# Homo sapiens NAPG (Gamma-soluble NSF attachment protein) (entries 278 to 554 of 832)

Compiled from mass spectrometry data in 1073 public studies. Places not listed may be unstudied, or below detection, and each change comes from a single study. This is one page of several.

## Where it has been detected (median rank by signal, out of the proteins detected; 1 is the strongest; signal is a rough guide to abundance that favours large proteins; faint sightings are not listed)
- gingival fibroblasts (Homo sapiens with Human alphaherpesvirus 1): #1900 of 5200 (1 study)
- kidney cortex: #2000 of 6200 (1 study)
- interventricular septum: #1900 of 5400 (1 study)
- MDA-MB-231 cells: #1800 of 4900 (30 studies, middle half 1400 to 2400)
- LS180 cells: #2700 of 11000 (1 study)
- coronary artery endothelial cells: #1800 of 4800 (2 studies, 870 to 2700)
- PL-21 cells: #2000 of 5700 (1 study)
- Huh7 cells (Homo sapiens with SARS coronavirus): #2100 of 6500 (1 study)
- naive pluripotent stem cells: #1700 of 4300 (1 study)
- blood outgrowth endothelial cells: #2400 of 8300 (1 study)
- lung endothelial cells: #2400 of 8500 (1 study)
- esophagus: #2000 of 5800 (3 studies, 1200 to 2100)
- U937 cells: #1900 of 5400 (6 studies, 1200 to 2500)
- Mono-Mac-6 cells: #2000 of 6000 (1 study)
- LNCaP cells: #1800 of 5000 (8 studies, middle half 1600 to 2100)
- skeletal muscle: #1700 of 4200 (3 studies, 1300 to 2800)
- HepaRG cells: #1200 of 2200 (1 study)
- bone marrow stromal stem cells: #1600 of 3700 (1 study)
- brain endothelial cells: #2400 of 8500 (1 study)
- blood: #1500 of 3400 (1 study)
- tumor: #2100 of 6200 (1 study)
- MM.1S cells: #2000 of 5600 (8 studies, middle half 1600 to 2200)
- seminal vesicle: #1100 of 1800 (1 study)
- lung tumor: #2200 of 6600 (3 studies, 1800 to 3200)
- PeTa cells: #1600 of 3700 (1 study)
- kidney endothelial cells: #2500 of 8500 (1 study)
- SW480 and SW620 cells: #1600 of 3700 (1 study)
- MOLT-4 cells: #2000 of 5600 (2 studies, 1500 to 2500)
- NCH82 cells: #1400 of 2600 (1 study)
- bone marrow mesenchymal stromal cells: #1900 of 4800 (2 studies, 1700 to 2000)
- SK-OV-3 cells: #1800 of 4400 (4 studies, 860 to 2100)
- hepatic progenitor cells: #1600 of 3400 (1 study)
- HCT-15 cells: #2100 of 5900 (2 studies, 650 to 3500)
- SET-2 cells: #2100 of 5900 (1 study)
- carotid atherosclerotic plaque: #1500 of 3000 (2 studies, 980 to 2000)
- PANC-1 and stellate cell co-culture: #1300 of 2200 (1 study)
- colorectal cancer organoids: #2100 of 6300 (2 studies, 1800 to 2400)
- iPSC-derived microglia: #2200 of 6700 (2 studies, 1700 to 2700)
- Merkel cell carcinoma xenograft tumor (Homo sapiens with Mus musculus): #2800 of 11000 (1 study)
- EBC-1 cells: #1900 of 5000 (2 studies, 890 to 2900)
- Flp-In 293 cells: #2400 of 7700 (1 study)
- bladder cancer cell lines: #1900 of 4900 (1 study)
- hepatocyte-like cells: #1600 of 3300 (1 study)
- JSQ-3 cells: #1600 of 3300 (1 study)
- pancreatic tumor epithelium: #1500 of 3200 (1 study)
- ACH-3P cells: #1400 of 2600 (1 study)
- lentoid bodies: #2600 of 8700 (1 study)
- AsPC-1 cells: #2000 of 5300 (2 studies)
- CD4+ T cells: #2400 of 7700 (2 studies, 2200 to 2600)
- colon mucosa: #1900 of 4600 (2 studies, 1700 to 2100)
- MCF10A cells: #2200 of 6300 (7 studies, 1700 to 3400)
- U-87 MG cells: #2400 of 7900 (2 studies, 2400 to 2500)
- iris: #1500 of 2800 (1 study)
- T47D cells: #2100 of 5600 (5 studies, 1600 to 3400)
- RPE1 cells: #1900 of 4600 (3 studies, 1200 to 2800)
- intestinal epithelial cell monolayers: #2100 of 5500 (1 study)
- pleura: #2100 of 5500 (1 study)
- RD cells: #2500 of 7700 (2 studies, 2200 to 2700)
- U251 cells: #2100 of 5400 (3 studies, 2000 to 3200)
- 293T cells: #2400 of 7600 (1 study)
- colorectal tumor: #2200 of 6100 (3 studies, 2000 to 2500)
- MV4-11 cells: #2200 of 6300 (6 studies, 1400 to 3000)
- Panc-1 cells: #2200 of 6200 (6 studies, 1400 to 2600)
- PLB-985 cells: #2200 of 5900 (1 study)
- SiHa cells (Homo sapiens with Human papillomavirus type 16): #1800 of 3900 (1 study)
- A2780 cells: #2400 of 7300 (3 studies, 2000 to 2500)
- HPAF-II cells: #2000 of 4900 (1 study)
- SW620 cells: #2300 of 6700 (4 studies, 1600 to 2900)
- pancreatic cancer cells: #2200 of 6300 (3 studies, 2100 to 3100)
- 293T cells (Homo sapiens with Severe acute respiratory syndrome coronavirus 2): #2500 of 7600 (1 study)
- H4 neuroglioma cells: #1700 of 3500 (1 study)
- DLD-1 cells: #1700 of 3800 (7 studies, 990 to 3200)
- HFF-1 cells: #1900 of 4700 (4 studies, 1800 to 2000)
- SKOV3-IP1 cells: #2300 of 6300 (1 study)
- CD4+CCR6+ T cells: #2000 of 5000 (1 study)
- meibomian gland carcinoma cells: #1700 of 3800 (1 study)
- SU.86.86 cells: #2500 of 7900 (1 study)
- ML-2 cells: #2200 of 5800 (1 study)
- monocytes: #1600 of 3000 (3 studies, 1500 to 1800)
- jejunal enteroids: #2300 of 6700 (1 study)
- HEL92.1.7 cells: #2200 of 5800 (1 study)
- pluripotent stem cell-derived neurons: #1800 of 4100 (1 study)
- HK-2 cells: #1900 of 4600 (2 studies, 1600 to 2300)
- CD34+ hematopoietic stem/progenitor cells: #2400 of 7000 (1 study)
- leukemic stem/progenitor cells: #2500 of 7800 (1 study)
- MM6 cells: #2200 of 5900 (1 study)
- pancreas: #2300 of 6200 (3 studies, 1500 to 2800)
- adrenal gland: #2300 of 6300 (3 studies, 1300 to 2900)
- MelJuSo cells: #2400 of 6700 (1 study)
- cultured adipocytes: #2200 of 6000 (1 study)
- stem cell-derived cerebral organoids: #2100 of 5600 (1 study)
- KBM-7 cells: #2500 of 7500 (1 study)
- HEK293 cells: #2400 of 6800 (36 studies, middle half 1700 to 3000)
- bone marrow stromal cells: #1500 of 2800 (2 studies, 1100 to 2000)
- cervical squamous cell carcinoma cells: #2300 of 6300 (1 study)
- 22Rv1 cells: #2100 of 5100 (8 studies, middle half 1500 to 2100)
- kidney tubulointerstitium: #2400 of 6800 (1 study)
- granulosa cells: #1800 of 4000 (4 studies, 1700 to 2900)
- HAP1 cells: #2500 of 7100 (10 studies, middle half 2100 to 2700)
- microglia: #2500 of 7200 (1 study)
- urothelial tumoroids: #1800 of 3800 (1 study)
- bronchial epithelial cells (Homo sapiens with Severe acute respiratory syndrome-related coronavirus): #2200 of 5400 (1 study)
- myocardium: #2300 of 6000 (1 study)
- HEK293 Flp-In cells: #2700 of 8400 (1 study)
- dermal lymphatic endothelial cells: #2000 of 4600 (1 study)
- skull: #2100 of 5100 (1 study)
- A549-hACE2 cells (Homo sapiens with Severe acute respiratory syndrome coronavirus 2): #2400 of 6700 (1 study)
- A549-hACE2 cells: #2400 of 6700 (1 study)
- AC16 cells: #2400 of 6500 (2 studies, 1200 to 3600)
- NCI-H1568 cells: #2500 of 7200 (1 study)
- HepG2 cells: #2400 of 6400 (18 studies, middle half 1900 to 2800)
- Flp-In T-REx 293 cells: #2700 of 8300 (1 study)
- colon cancer cells: #2300 of 6100 (1 study)
- liver spheroids: #2300 of 5900 (1 study)
- ECRF24 cells: #1700 of 3300 (1 study)
- prostate: #1500 of 2500 (3 studies, 1400 to 2000)
- exocrine pancreas: #2300 of 5800 (2 studies, 1700 to 2900)
- ReN-derived astrocytes: #1400 of 2300 (1 study)
- THP-1 cells: #2200 of 5500 (14 studies, middle half 1600 to 2400)
- aortic valve: #1900 of 3800 (1 study)
- osteosarcoma cells: #2500 of 7100 (1 study)
- SIG-M5 cells: #2300 of 5800 (1 study)
- HT-1080 cells: #2500 of 6600 (4 studies, 1800 to 2900)
- HL-60 cells: #2200 of 5500 (4 studies, 830 to 2800)
- astrocytes: #2100 of 4800 (2 studies, 1700 to 2500)
- DAOY cells: #2300 of 5900 (2 studies, 2300 to 2400)
- PEO1 cells: #2400 of 6300 (1 study)
- RD cells (Homo sapiens with Enterovirus A71): #1500 of 2600 (1 study)
- H9 embryonic stem cells: #2000 of 4600 (1 study)
- MIA PaCa-2 cells: #2300 of 5600 (8 studies, middle half 1800 to 3000)
- medulloblastoma tumor: #2800 of 8300 (1 study)
- mitral valve: #1700 of 3000 (1 study)
- keratinocytes: #1900 of 4100 (4 studies, 1400 to 2200)
- WaGa cells (Homo sapiens with Merkel cell polyomavirus): #2000 of 4200 (1 study)
- NIH:OVCAR-3 cells: #2100 of 4900 (1 study)
- neutrophils: #1700 of 3100 (4 studies, 320 to 2400)
- choroid plexus organoids: #2400 of 6300 (1 study)
- adipose-derived stem cells: #1700 of 3100 (1 study)
- low-density neutrophils: #1800 of 3200 (1 study)
- hematopoietic stem cells: #1800 of 3500 (1 study)
- femoral artery: #1900 of 3600 (1 study)
- HK-2 cells (Homo sapiens with Severe acute respiratory syndrome coronavirus 2): #2000 of 4300 (1 study)
- HEK293T cells: #2400 of 6300 (28 studies, middle half 2000 to 2900)
- iPSC-derived cardiomyocyte differentiation culture: #2000 of 4400 (1 study)
- amnion: #1400 of 2100 (1 study)
- HMC3 cells: #2800 of 8100 (2 studies, 1800 to 3800)
- pancreatic duct-like organoids: #2200 of 5200 (2 studies, 1700 to 2700)
- stratum corneum: #1900 of 3500 (1 study)
- colorectal adenoma: #2300 of 5200 (2 studies, 1700 to 2800)
- tumor pericytes: #2400 of 5600 (1 study)
- NB4 cells: #2200 of 4900 (2 studies, 1900 to 2500)
- KYSE-270 cells: #2900 of 8300 (1 study)
- pancreatic β-like cell spheroids: #1500 of 2400 (1 study)
- RS4;11 cells: #2400 of 5800 (1 study)
- HMEC-1 cells: #1800 of 3300 (1 study)
- iPSC-derived myoblasts: #2400 of 5700 (1 study)
- BT40 cells: #2200 of 4600 (1 study)
- soleus muscle: #1900 of 3600 (1 study)
- ES-2 cells: #2200 of 4800 (1 study)
- RKO cells: #2500 of 5900 (7 studies, 1600 to 3600)
- umbilical vein endothelial cells: #2400 of 5900 (3 studies, 1300 to 2800)
- sperm: #2100 of 4500 (4 studies, 1300 to 2900)
- liver metastasis: #2700 of 7000 (1 study)
- blood neutrophils: #2000 of 3900 (8 studies, middle half 1900 to 2100)
- glioblastoma primary cells: #1800 of 3200 (1 study)
- right ventricle myocardium: #1600 of 2600 (1 study)
- liver sinusoidal endothelial cells: #2600 of 6800 (1 study)
- urinary bladder: #2200 of 4600 (1 study)
- right atrial appendage: #2000 of 3900 (1 study)
- WM-266-4 cells: #1600 of 2500 (1 study)
- A673 cells: #2500 of 5900 (2 studies, 2300 to 2600)
- MCF7-TR cells: #1800 of 3100 (1 study)
- A549 cells (Homo sapiens with Influenza A virus): #2700 of 7100 (4 studies, 2600 to 3000)
- visceral adipose tissue: #1600 of 2500 (1 study)
- HCCLM3 cells: #2500 of 5800 (1 study)
- colon submucosa/wall: #1800 of 3000 (1 study)
- cardiac fibroblasts: #2000 of 3900 (1 study)
- iPSC-derived astrocytes: #2700 of 6800 (4 studies, 840 to 3900)
- LOUCY cells: #2000 of 3600 (1 study)
- peripheral blood AML blasts: #2400 of 5500 (1 study)
- PNT1A cells: #2400 of 5300 (1 study)
- HGEK-16 gingival keratinocytes (Homo sapiens with Aggregatibacter actinomycetemcomitans): #1900 of 3300 (1 study)
- jejunal mucosa: #2600 of 6400 (1 study)
- T-REx-293 cells: #2700 of 7100 (2 studies, 2500 to 3000)
- A549 cells: #2700 of 6900 (21 studies, middle half 2200 to 3100)
- bronchial epithelial cells (Homo sapiens with Severe acute respiratory syndrome coronavirus 2): #2400 of 5400 (1 study)
- SH-SY5Y cells: #2800 of 7500 (11 studies, middle half 2400 to 3100)
- melanoma: #2800 of 7400 (2 studies, 2600 to 3000)
- IMR-90 cells: #2800 of 7500 (1 study)
- kidney: #1800 of 3200 (7 studies, 370 to 2600)
- Ishikawa cells: #2700 of 6800 (1 study)
- OCI-AML2 cells: #2400 of 5200 (2 studies, 2300 to 2500)
- MKL-1 cells (Homo sapiens with Merkel cell polyomavirus): #2100 of 3900 (1 study)
- 451Lu cells: #2100 of 4000 (1 study)
- mobilized peripheral blood CD34+ cells: #3000 of 8300 (1 study)
- HCT116 cells: #2500 of 6000 (25 studies, middle half 2100 to 3000)
- exocrine pancreas parenchyma: #2500 of 5900 (1 study)
- neuroepithelial stem cells: #1900 of 3200 (1 study)
- brain microvascular endothelial cells: #2300 of 4900 (5 studies, 1700 to 2400)
- N/TERT keratinocytes: #2300 of 4700 (1 study)
- PSN1 cells: #3100 of 8900 (1 study)
- SKM-1 cells: #2600 of 6000 (1 study)
- acute myeloid leukemia cells: #2200 of 4300 (1 study)
- macrophages: #2100 of 3900 (1 study)
- medulloblastoma: #2900 of 7700 (2 studies, 2700 to 3100)
- KARPAS-45 cells: #1900 of 3400 (1 study)
- neural stem cells: #3100 of 8400 (2 studies, 2400 to 3700)
- RPTEC/TERT1 cells: #1900 of 3300 (2 studies, 1700 to 2200)
- ovarian tumor: #2900 of 7300 (3 studies, 2700 to 3300)
- embryonic stem cells: #2800 of 7200 (5 studies, 1600 to 3100)
- skin fibroblasts: #2200 of 4400 (7 studies, 1100 to 2900)
- colon: #2200 of 4400 (5 studies, 1100 to 2700)
- iPSC-derived cardiac cells: #2800 of 6800 (1 study)
- MKN45 cells: #1700 of 2400 (1 study)
- SEM cells: #3000 of 8100 (1 study)
- SK-N-SH cells (Homo sapiens with Japanese encephalitis virus): #1900 of 3200 (1 study)
- HSMM-C3 cells: #2200 of 4100 (1 study)
- Caki-1 cells: #1800 of 2800 (2 studies, 1500 to 2100)
- HBEC3-KT cells: #2300 of 4600 (1 study)
- activated CD4+ T cells: #2000 of 3400 (1 study)
- testis: #2600 of 5700 (1 study)
- circulating osteoprogenitor cells: #1800 of 2900 (1 study)
- SCaBER cells: #2500 of 5400 (1 study)
- trophectoderm stem cells: #1900 of 3000 (1 study)
- adipose tissue mast cells: #1900 of 3000 (1 study)
- trophectoderm-like cells: #3200 of 8600 (1 study)
- occipital artery: #2200 of 4200 (1 study)
- P12-ICHIKAWA cells: #2000 of 3300 (1 study)
- tonsil: #2400 of 5000 (1 study)
- iPSC-derived cardiomyocytes: #2700 of 6200 (5 studies, 1800 to 3900)
- SD-1 cells: #2600 of 5700 (1 study)
- LNCaP AI cells: #2800 of 6700 (1 study)
- primary hepatocytes: #2500 of 5400 (2 studies, 2300 to 2800)
- VCaP cells: #2700 of 6300 (2 studies, 2100 to 3400)
- Ramos cells: #2300 of 4500 (5 studies, 1300 to 2500)
- bronchial epithelial cells: #2600 of 5500 (1 study)
- skin mast cells: #1900 of 2900 (1 study)
- Huh-7 Lunet cells: #1800 of 2700 (1 study)
- KM12 cells: #2600 of 5500 (2 studies, 2000 to 3200)
- peripheral blood leukemia cells: #2600 of 5600 (3 studies, 2400 to 2900)
- ileum: #2100 of 3500 (1 study)
- cardiac organoids: #2500 of 5100 (2 studies)
- thyroid gland: #2300 of 4100 (2 studies, 2200 to 2300)
- pancreatic stellate cells: #2300 of 4200 (1 study)
- OECM-1 cells: #2900 of 6700 (1 study)
- ME-1 cells: #2700 of 5800 (1 study)
- hESC-derived organoids: #3000 of 7200 (1 study)
- brown adipocytes: #1900 of 3100 (1 study)
- SK-N-SH cells (Homo sapiens with West Nile virus): #2000 of 3200 (1 study)
- breast tumor: #2500 of 4900 (3 studies, 1900 to 3000)
- head and neck squamous cell carcinoma tumor: #3400 of 9200 (1 study)
- THP-1 cells (Homo sapiens with Mycobacterium marinum): #2000 of 3100 (1 study)
- HSB-2 cells: #2000 of 3300 (1 study)
- left ventricle myocardium: #1900 of 2700 (2 studies, 1800 to 1900)
- limbal epithelial stem cells: #2300 of 4100 (1 study)
- podocytes: #1900 of 2900 (1 study)
- DKFZ-BT66 cells: #2700 of 5700 (1 study)
- HEL cells: #2600 of 5500 (1 study)
- BT-549 cells: #2700 of 5900 (4 studies, 1500 to 3000)
- NCI-H2030 cells: #2700 of 5600 (2 studies, 2400 to 3000)
- liver: #2500 of 4800 (16 studies, middle half 2000 to 2700)
- temporal artery: #2300 of 4200 (1 study)
- HGEK-16 gingival keratinocytes (Homo sapiens with Aggregatibacter aphrophilus): #2000 of 3300 (1 study)
- SK-N-SH cells: #2100 of 3300 (1 study)
- OV81.2 cells: #3000 of 7200 (1 study)
- hepatocytes: #2300 of 4000 (6 studies, 1900 to 2900)
- 143B cells: #2400 of 4500 (1 study)
- HPB-ALL cells: #2000 of 3200 (1 study)
- frontal lobe: #1900 of 2900 (1 study)
- HGEK-16 gingival keratinocytes (Homo sapiens with Aggregatibacter aphrophilus with Aggregatibacter actinomycetemcomitans): #2100 of 3300 (1 study)
- skin: #2100 of 3600 (8 studies, middle half 1700 to 2400)
- ACHN cells: #2100 of 3400 (1 study)
- 92-1 cells: #2000 of 2900 (1 study)
- KG-1 cells: #2800 of 6000 (1 study)
- HFF-1 cells (Homo sapiens with Monkeypox virus): #2000 of 3000 (1 study)
- ARPE-19 cells: #2900 of 6600 (2 studies, 2900 to 3000)
- kidney tubules: #2500 of 5000 (1 study)